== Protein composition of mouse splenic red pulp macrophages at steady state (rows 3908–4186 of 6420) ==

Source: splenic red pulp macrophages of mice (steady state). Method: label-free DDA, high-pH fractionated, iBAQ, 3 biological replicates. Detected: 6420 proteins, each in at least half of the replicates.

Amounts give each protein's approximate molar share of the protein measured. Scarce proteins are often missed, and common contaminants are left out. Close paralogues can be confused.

3908. Tent4b Terminal nucleotidyltransferase 4B; 4.4 ppm
3909. Fubp3 Far upstream element (FUSE) binding protein 3; 4.4 ppm
3910. Mrpl58 Large ribosomal subunit protein mL62; 4.4 ppm
3911. Chm Rab proteins geranylgeranyltransferase component A 1; 4.4 ppm
3912. Gnpda2 Glucosamine-6-phosphate deaminase 2; 4.4 ppm
3913. Hltf Helicase-like transcription factor; 4.4 ppm
3914. Mylk Myosin light chain kinase, smooth muscle; 4.4 ppm
3915. Map2k5 Dual specificity mitogen-activated protein kinase kinase 5; 4.4 ppm
3916. Wdr11 WD repeat-containing protein 11; 4.4 ppm
3917. Wars2 Tryptophan--tRNA ligase, mitochondrial; 4.4 ppm
3918. Mbp Myelin basic protein; 4.4 ppm
3919. Mfn2 Mitofusin-2; 4.4 ppm
3920. Eef2k Eukaryotic elongation factor 2 kinase; 4.4 ppm
3921. Pfkfb4 6-phosphofructo-2-kinase/fructose-2,6-bisphosphatase 4; 4.4 ppm
3922. Slc27a4 Long-chain fatty acid transport protein 4; 4.4 ppm
3923. Acot4 Peroxisomal succinyl-coenzyme A thioesterase; 4.4 ppm
3924. Slco2b1 Solute carrier organic anion transporter family member 2B1; 4.4 ppm
3925. Nup188 Nucleoporin NUP188; 4.4 ppm
3926. Stard7 StAR-related lipid transfer protein 7, mitochondrial; 4.4 ppm
3927. Gnpnat1 Glucosamine 6-phosphate N-acetyltransferase; 4.4 ppm
3928. Slc25a46 Mitochondrial outer membrane protein SLC25A46; 4.3 ppm
3929. Ctdspl2 CTD small phosphatase-like protein 2; 4.3 ppm
3930. Cdk4 Cyclin-dependent kinase 4; 4.3 ppm
3931. Znf593 Zinc finger protein 593; 4.3 ppm
3932. Nudcd1 NudC domain-containing protein 1; 4.3 ppm
3933. Spryd7 SPRY domain-containing protein 7; 4.3 ppm
3934. Smpdl3a Cyclic GMP-AMP phosphodiesterase SMPDL3A; 4.3 ppm
3935. Fmc1 Protein FMC1 homolog; 4.3 ppm
3936. Tmem70 Transmembrane protein 70, mitochondrial; 4.3 ppm
3937. Serpinf2 Alpha-2-antiplasmin; 4.3 ppm
3938. Csnk1d/Csnk1e Casein kinase I isoform delta; 4.3 ppm
3939. Uba5 Ubiquitin-like modifier-activating enzyme 5; 4.3 ppm
3940. Otulin Ubiquitin thioesterase otulin; 4.3 ppm
3941. Exosc10 Exosome complex component 10; 4.3 ppm
3942. Ntpcr Cancer-related nucleoside-triphosphatase homolog; 4.3 ppm
3943. Slc12a6 Solute carrier family 12 member 6; 4.3 ppm
3944. Acsl3 Fatty acid CoA ligase Acsl3; 4.3 ppm
3945. Golph3 Golgi phosphoprotein 3; 4.3 ppm
3946. Man2c1 Alpha-mannosidase 2C1; 4.3 ppm
3947. Kidins220 Kinase D-interacting substrate of 220 kDa; 4.3 ppm
3948. Mms19 MMS19 nucleotide excision repair protein homolog; 4.3 ppm
3949. Slc1a3 Excitatory amino acid transporter 1; 4.3 ppm
3950. Pithd1 PITH domain-containing protein 1; 4.3 ppm
3951. Prkaca cAMP-dependent protein kinase catalytic subunit alpha; 4.3 ppm
3952. Mios GATOR2 complex protein MIOS; 4.3 ppm
3953. Nfkbie NF-kappa-B inhibitor epsilon; 4.2 ppm
3954. Sco2 Protein SCO2 homolog, mitochondrial; 4.2 ppm
3955. Ap5s1 AP-5 complex subunit sigma-1; 4.2 ppm
3956. Mtfr1l Mitochondrial fission regulator 1-like; 4.2 ppm
3957. Faf1 FAS-associated factor 1; 4.2 ppm
3958. Yipf6 Protein YIPF6; 4.2 ppm
3959. Kat7 Histone acetyltransferase KAT7; 4.2 ppm
3960. Sdr39u1 Epimerase family protein SDR39U1; 4.2 ppm
3961. Cluh Clustered mitochondria protein homolog; 4.2 ppm
3962. Tnpo3 Transportin-3; 4.2 ppm
3963. Sfr1 Swi5-dependent recombination DNA repair protein 1 homolog; 4.2 ppm
3964. Gphn Gephyrin; 4.2 ppm
3965. Agap1 Arf-GAP with GTPase, ANK repeat and PH domain-containing protein 1; 4.2 ppm
3966. Ptpn22 Tyrosine-protein phosphatase non-receptor type 22; 4.2 ppm
3967. Gcsh Glycine cleavage system H protein, mitochondrial; 4.2 ppm
3968. Thap11 THAP domain-containing protein 11; 4.2 ppm
3969. Mtmr6 Phosphatidylinositol-3,5-bisphosphate 3-phosphatase MTMR6; 4.2 ppm
3970. Kpna2 Importin subunit alpha-1; 4.2 ppm
3971. Ddx52 Probable ATP-dependent RNA helicase DDX52; 4.2 ppm
3972. Ppp2r1b Serine/threonine-protein phosphatase 2A 65 kDa regulatory subunit A beta isoform; 4.2 ppm
3973. Guf1 Translation factor Guf1, mitochondrial; 4.2 ppm
3974. Hectd3 E3 ubiquitin-protein ligase HECTD3; 4.2 ppm
3975. Chchd5 Coiled-coil-helix-coiled-coil-helix domain-containing protein 5; 4.2 ppm
3976. Klc2 Kinesin light chain 2; 4.2 ppm
3977. Polr1f DNA-directed RNA polymerase I subunit RPA43; 4.2 ppm
3978. Ppp1r12b Protein phosphatase 1 regulatory subunit; 4.2 ppm
3979. Hps3 BLOC-2 complex member HPS3; 4.2 ppm
3980. Memo1 Protein MEMO1; 4.2 ppm
3981. Ccdc9 Coiled-coil domain-containing protein 9; 4.2 ppm
3982. Dock5 Dedicator of cytokinesis protein 5; 4.2 ppm
3983. Q922M7 Ashwin; 4.2 ppm
3984. Rbm4 RNA-binding protein 4; 4.1 ppm
3985. Alg14 UDP-N-acetylglucosamine transferase subunit ALG14; 4.1 ppm
3986. Nelfcd Negative elongation factor D; 4.1 ppm
3987. Isg20l2 Interferon-stimulated 20 kDa exonuclease-like 2; 4.1 ppm
3988. Pid1 PTB-containing, cubilin and LRP1-interacting protein; 4.1 ppm
3989. Scyl1 N-terminal kinase-like protein; 4.1 ppm
3990. Rbck1 RanBP-type and C3HC4-type zinc finger-containing protein 1; 4.1 ppm
3991. Actr10 Actin-related protein 10; 4.1 ppm
3992. Gatad2b Transcriptional repressor p66-beta; 4.1 ppm
3993. Plec Plectin; 4.1 ppm
3994. Slc30a1 Proton-coupled zinc antiporter SLC30A1; 4.1 ppm
3995. Wdfy3 WD repeat and FYVE domain-containing protein 3; 4.1 ppm
3996. Lpl Lipoprotein lipase; 4.1 ppm
3997. Mta3 Metastasis-associated protein MTA3; 4.1 ppm
3998. Pin4 Peptidyl-prolyl cis-trans isomerase NIMA-interacting 4; 4.1 ppm
3999. Ankle2 Ankyrin repeat and LEM domain-containing protein 2; 4.1 ppm
4000. Rab19 Ras-related protein Rab-19; 4.1 ppm
4001. Dse Dermatan-sulfate epimerase; 4.1 ppm
4002. Susd2 Sushi domain-containing protein 2; 4.1 ppm
4003. Agpat5 1-acyl-sn-glycerol-3-phosphate acyltransferase epsilon; 4.1 ppm
4004. Sun1 SUN domain-containing protein 1; 4.1 ppm
4005. Dnttip2 Deoxynucleotidyltransferase terminal-interacting protein 2; 4.1 ppm
4006. Bckdk Branched-chain alpha-ketoacid dehydrogenase kinase; 4.1 ppm
4007. Usp8 Ubiquitin carboxyl-terminal hydrolase 8; 4.1 ppm
4008. Ccdc51 Mitochondrial potassium channel; 4.1 ppm
4009. Ptpn2 Tyrosine-protein phosphatase non-receptor type 2; 4.1 ppm
4010. Atpaf2 ATP synthase mitochondrial F1 complex assembly factor 2; 4.1 ppm
4011. Cc2d1a Coiled-coil and C2 domain-containing protein 1A; 4.1 ppm
4012. Prrc2c Protein PRRC2C; 4 ppm
4013. Taf9 Transcription initiation factor TFIID subunit 9; 4 ppm
4014. Acot7 Cytosolic acyl coenzyme A thioester hydrolase; 4 ppm
4015. Casp9 Caspase-9; 4 ppm
4016. Angptl3 Angiopoietin-related protein 3; 4 ppm
4017. Ftsj3 pre-rRNA 2'-O-ribose RNA methyltransferase FTSJ3; 4 ppm
4018. Wdr75 WD repeat-containing protein 75; 4 ppm
4019. Nol11 Nucleolar protein 11; 4 ppm
4020. Abcb8 Mitochondrial potassium channel ATP-binding subunit; 4 ppm
4021. Arl6ip4 ADP-ribosylation factor-like protein 6-interacting protein 4; 4 ppm
4022. Rftn1 Raftlin; 4 ppm
4023. Scrn2 Secernin-2; 4 ppm
4024. Phf2 Lysine-specific demethylase PHF2; 4 ppm
4025. Med11 Mediator of RNA polymerase II transcription subunit 11; 4 ppm
4026. Wdr46 WD repeat-containing protein 46; 4 ppm
4027. Cnn3 Calponin-3; 4 ppm
4028. Bloc1s5 Biogenesis of lysosome-related organelles complex 1 subunit 5; 4 ppm
4029. Phaf1 Phagosome assembly factor 1; 4 ppm
4030. Mfsd2b Sphingosine-1-phosphate transporter MFSD2B; 4 ppm
4031. Mgat5 Alpha-1,6-mannosylglycoprotein 6-beta-N-acetylglucosaminyltransferase A; 4 ppm
4032. Prkca Protein kinase C alpha type; 4 ppm
4033. Trim56 E3 ubiquitin-protein ligase TRIM56; 4 ppm
4034. Dctn6 Dynactin subunit 6; 4 ppm
4035. Ulk3 Serine/threonine-protein kinase ULK3; 4 ppm
4036. Snx20 Sorting nexin-20; 4 ppm
4037. Dhx30 ATP-dependent RNA helicase DHX30; 4 ppm
4038. Esco1 N-acetyltransferase ESCO1; 4 ppm
4039. Ift22 Intraflagellar transport protein 22 homolog; 4 ppm
4040. Nmnat1 Nicotinamide/nicotinic acid mononucleotide adenylyltransferase 1; 3.9 ppm
4041. Smyd5 Protein-lysine N-trimethyltransferase SMYD5; 3.9 ppm
4042. Caap1 Caspase activity and apoptosis inhibitor 1; 3.9 ppm
4043. Tmem177 Transmembrane protein 177; 3.9 ppm
4044. Ndrg3 Protein NDRG3; 3.9 ppm
4045. B3gat3 Galactosylgalactosylxylosylprotein 3-beta-glucuronosyltransferase 3; 3.9 ppm
4046. Cdk7 Cyclin-dependent kinase 7; 3.9 ppm
4047. Tsr1 Pre-rRNA-processing protein TSR1 homolog; 3.9 ppm
4048. Cavin2 Caveolae-associated protein 2; 3.9 ppm
4049. Safb Scaffold attachment factor B1; 3.9 ppm
4050. Csf1 Macrophage colony-stimulating factor 1; 3.9 ppm
4051. Virma Protein virilizer homolog; 3.9 ppm
4052. Chlsn Cholesin; 3.9 ppm
4053. Pcnt Pericentrin; 3.9 ppm
4054. Mmab Corrinoid adenosyltransferase MMAB; 3.9 ppm
4055. Rrm1 Ribonucleoside-diphosphate reductase large subunit; 3.9 ppm
4056. Cnep1r1 Nuclear envelope phosphatase-regulatory subunit 1; 3.9 ppm
4057. Pik3c2a Phosphatidylinositol 4-phosphate 3-kinase C2 domain-containing subunit alpha; 3.9 ppm
4058. Cep170 Centrosomal protein of 170 kDa; 3.9 ppm
4059. Pltp Phospholipid transfer protein; 3.9 ppm
4060. Senp7 Sentrin-specific protease 7; 3.9 ppm
4061. Scamp5 Secretory carrier-associated membrane protein 5; 3.9 ppm
4062. Zc3h11a Zinc finger CCCH domain-containing protein 11A; 3.9 ppm
4063. Acvrl1 Activin receptor type-1-like; 3.9 ppm
4064. Nub1 NEDD8 ultimate buster 1; 3.9 ppm
4065. Naip2 Baculoviral IAP repeat-containing protein 1b; 3.9 ppm
4066. Tbck TBC domain-containing protein kinase-like protein; 3.9 ppm
4067. Dyrk1a Dual specificity tyrosine-phosphorylation-regulated kinase 1A; 3.9 ppm
4068. Galt Galactose-1-phosphate uridylyltransferase; 3.9 ppm
4069. Tbl1x F-box-like/WD repeat-containing protein TBL1X; 3.9 ppm
4070. Ralbp1 RalA-binding protein 1; 3.9 ppm
4071. Stambp STAM-binding protein; 3.9 ppm
4072. Wdr36 WD repeat domain 36; 3.9 ppm
4073. Mocs1 Molybdenum cofactor biosynthesis protein 1; 3.9 ppm
4074. Smc4 Structural maintenance of chromosomes protein 4; 3.8 ppm
4075. Mphosph6 M-phase phosphoprotein 6; 3.8 ppm
4076. Rabgap1 Rab GTPase-activating protein 1; 3.8 ppm
4077. Abcd2 ATP-binding cassette sub-family D member 2; 3.8 ppm
4078. Smc2 Structural maintenance of chromosomes protein 2; 3.8 ppm
4079. Emilin1 EMILIN-1; 3.8 ppm
4080. Q8VE95 UPF0598 protein C8orf82 homolog; 3.8 ppm
4081. Igkv4-55 Ig kappa chain V-VI region NQ2-6.1; 3.8 ppm
4082. Pdp1 [Pyruvate dehydrogenase [acetyl-transferring]]-phosphatase 1, mitochondrial; 3.8 ppm
4083. Sirt5 NAD-dependent protein deacylase sirtuin-5, mitochondrial; 3.8 ppm
4084. Oxa1l Mitochondrial inner membrane protein OXA1L; 3.8 ppm
4085. Vars2 Valine--tRNA ligase, mitochondrial; 3.8 ppm
4086. Dda1 DET1- and DDB1-associated protein 1; 3.8 ppm
4087. Lpgat1 Acyl-CoA:lysophosphatidylglycerol acyltransferase 1; 3.8 ppm
4088. Fn3krp Ketosamine-3-kinase; 3.8 ppm
4089. Ints12 Integrator complex subunit 12; 3.8 ppm
4090. Tbcc Tubulin-specific chaperone C; 3.8 ppm
4091. Hscb Iron-sulfur cluster co-chaperone protein HscB; 3.8 ppm
4092. Dis3l2 DIS3-like exonuclease 2; 3.8 ppm
4093. Ptpmt1 Phosphatidylglycerophosphatase and protein-tyrosine phosphatase 1; 3.8 ppm
4094. Cyld Ubiquitin carboxyl-terminal hydrolase CYLD; 3.7 ppm
4095. Atp6v0a2 V-type proton ATPase 116 kDa subunit a 2; 3.7 ppm
4096. Wdr7 WD repeat-containing protein 7; 3.7 ppm
4097. Bst1 ADP-ribosyl cyclase/cyclic ADP-ribose hydrolase 2; 3.7 ppm
4098. Brd2 Bromodomain-containing protein 2; 3.7 ppm
4099. Akap10 A-kinase anchor protein 10, mitochondrial; 3.7 ppm
4100. Cavin1 Caveolae-associated protein 1; 3.7 ppm
4101. Pigw Glucosaminyl-phosphatidylinositol-acyltransferase PIGW; 3.7 ppm
4102. Q80X32 UPF0461 protein C5orf24 homolog; 3.7 ppm
4103. Pc Pyruvate carboxylase, mitochondrial; 3.7 ppm
4104. Tax1bp1 Tax1-binding protein 1 homolog; 3.7 ppm
4105. Psme3ip1 PSME3-interacting protein; 3.7 ppm
4106. Dennd1a DENN domain-containing protein 1A; 3.7 ppm
4107. Elovl5 Very long chain fatty acid elongase 5; 3.7 ppm
4108. Ifit2 Interferon-induced protein with tetratricopeptide repeats 2; 3.7 ppm
4109. Slc30a5 Proton-coupled zinc antiporter SLC30A5; 3.7 ppm
4110. Erlin1 Erlin-1; 3.7 ppm
4111. Fmo2 Dimethylaniline monooxygenase [N-oxide-forming] 2; 3.7 ppm
4112. Rimoc1 RAB7A-interacting MON1-CCZ1 complex subunit 1; 3.7 ppm
4113. Amfr E3 ubiquitin-protein ligase AMFR; 3.7 ppm
4114. Adnp Activity-dependent neuroprotector homeobox protein; 3.7 ppm
4115. Pak1ip1 p21-activated protein kinase-interacting protein 1; 3.7 ppm
4116. Samd9l Sterile alpha motif domain-containing protein 9-like; 3.7 ppm
4117. Tox4/Tox3 TOX high mobility group box family member 4; 3.7 ppm
4118. Tagln Transgelin; 3.7 ppm
4119. Prmt3 Protein arginine N-methyltransferase 3; 3.7 ppm
4120. Rab2b Ras-related protein Rab-2B; 3.7 ppm
4121. Ranbp10 Ran-binding protein 10; 3.7 ppm
4122. Cpne2 Copine-2; 3.7 ppm
4123. Ddah2 Putative hydrolase DDAH2; 3.7 ppm
4124. Gorasp1 Golgi reassembly-stacking protein 1; 3.7 ppm
4125. Zfand1 AN1-type zinc finger protein 1; 3.7 ppm
4126. Slc9a6 Sodium/hydrogen exchanger 6; 3.7 ppm
4127. Mrpl44 Large ribosomal subunit protein mL44; 3.7 ppm
4128. Runx1 Runt-related transcription factor 1; 3.7 ppm
4129. Rims3 Regulating synaptic membrane exocytosis protein 3; 3.7 ppm
4130. Stxbp5 Syntaxin-binding protein 5; 3.7 ppm
4131. Uprt Uracil phosphoribosyltransferase homolog; 3.7 ppm
4132. Atp9b Probable phospholipid-transporting ATPase IIB; 3.7 ppm
4133. Ciapin1 Anamorsin; 3.7 ppm
4134. Mapk9 Mitogen-activated protein kinase 9; 3.7 ppm
4135. Stag2 Cohesin subunit SA-2; 3.7 ppm
4136. Eif2b4 Translation initiation factor eIF2B subunit delta; 3.7 ppm
4137. Dennd4b DENN domain-containing protein 4B; 3.6 ppm
4138. Rabgef1 Rab5 GDP/GTP exchange factor; 3.6 ppm
4139. Pold1 DNA polymerase delta catalytic subunit; 3.6 ppm
4140. Pofut2 GDP-fucose protein O-fucosyltransferase 2; 3.6 ppm
4141. Sap130 Histone deacetylase complex subunit SAP130; 3.6 ppm
4142. Ccl9 C-C motif chemokine 9; 3.6 ppm
4143. Ric8a Chaperone Ric-8A; 3.6 ppm
4144. Cacna2d1 Voltage-dependent calcium channel subunit alpha-2/delta-1; 3.6 ppm
4145. Cr2 Complement receptor type 2; 3.6 ppm
4146. Ikzf3 Zinc finger protein Aiolos; 3.6 ppm
4147. Rcbtb2 RCC1 and BTB domain-containing protein 2; 3.6 ppm
4148. Ctu2 Cytoplasmic tRNA 2-thiolation protein 2; 3.6 ppm
4149. Prodh Proline dehydrogenase 1, mitochondrial; 3.6 ppm
4150. Gpr89 Golgi pH regulator; 3.6 ppm
4151. Adrm1 Proteasomal ubiquitin receptor ADRM1; 3.6 ppm
4152. Actr8 Actin-related protein 8; 3.6 ppm
4153. Csnk1g3 Casein kinase I isoform gamma-3; 3.6 ppm
4154. Arhgef7 Rho guanine nucleotide exchange factor 7; 3.6 ppm
4155. Bckdha 2-oxoisovalerate dehydrogenase subunit alpha, mitochondrial; 3.6 ppm
4156. Zc3h15 Zinc finger CCCH domain-containing protein 15; 3.6 ppm
4157. Dhx38 Pre-mRNA-splicing factor ATP-dependent RNA helicase PRP16; 3.6 ppm
4158. Diaph2 Protein diaphanous homolog 2; 3.6 ppm
4159. Rassf5 Ras association domain-containing protein 5; 3.6 ppm
4160. Alg2 Alpha-1,3/1,6-mannosyltransferase ALG2; 3.6 ppm
4161. Sik3 Serine/threonine-protein kinase SIK3; 3.6 ppm
4162. Shfl Shiftless antiviral inhibitor of ribosomal frameshifting protein homolog; 3.6 ppm
4163. Ppp1r2 Protein phosphatase inhibitor 2; 3.6 ppm
4164. Tmem147 BOS complex subunit TMEM147; 3.6 ppm
4165. Smad2 Mothers against decapentaplegic homolog 2; 3.6 ppm
4166. H2-T23 H-2 class I histocompatibility antigen, D-37 alpha chain; 3.6 ppm
4167. Mrps35 Small ribosomal subunit protein mS35; 3.6 ppm
4168. Bccip BRCA2 and CDKN1A-interacting protein; 3.6 ppm
4169. Ing1 Inhibitor of growth protein 1; 3.6 ppm
4170. Mrpl9 Large ribosomal subunit protein bL9m; 3.6 ppm
4171. Rbp4 Retinol-binding protein 4; 3.6 ppm
4172. Sorl1 Sortilin-related receptor; 3.6 ppm
4173. Pik3ap1 Phosphoinositide 3-kinase adapter protein 1; 3.6 ppm
4174. Wdr81 WD repeat-containing protein 81; 3.6 ppm
4175. Slc8a1 Sodium/calcium exchanger 1; 3.6 ppm
4176. Msh2 DNA mismatch repair protein Msh2; 3.6 ppm
4177. Scaf1 Splicing factor, arginine/serine-rich 19; 3.6 ppm
4178. Usp12/Usp46 Ubiquitin carboxyl-terminal hydrolase 12; 3.6 ppm
4179. D17h6s53e Uncharacterized protein C6orf47 homolog; 3.6 ppm
4180. Tjp1 Tight junction protein 1; 3.5 ppm
4181. Col4a2 Collagen alpha-2(IV) chain; 3.5 ppm
4182. Sp1 Transcription factor Sp1; 3.5 ppm
4183. Prkab1 5'-AMP-activated protein kinase subunit beta-1; 3.5 ppm
4184. Ppil2 RING-type E3 ubiquitin-protein ligase PPIL2; 3.5 ppm
4185. Cwf19l1 CWF19-like protein 1; 3.5 ppm
4186. H2-Q7/H2-Q9 H-2 class I histocompatibility antigen, Q7 alpha chain; 3.5 ppm